== Putative ABC transporter (EMIHUDRAFT_438642), Emiliania huxleyi ==

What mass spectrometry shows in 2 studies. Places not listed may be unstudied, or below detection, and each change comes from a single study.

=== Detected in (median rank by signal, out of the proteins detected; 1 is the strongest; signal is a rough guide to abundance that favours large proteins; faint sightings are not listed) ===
cultured cells; rank 1200 of 2300 (2 studies, 1000 to 1500)

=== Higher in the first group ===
Emiliania huxleyi cultures; 100 nM HHQ vs DMSO control: 2.4× (n=4)
axenic Emiliania huxleyi CCMP2090 cultures; 100 ng/ml HHQ vs DMSO vehicle control: 3× (n=4)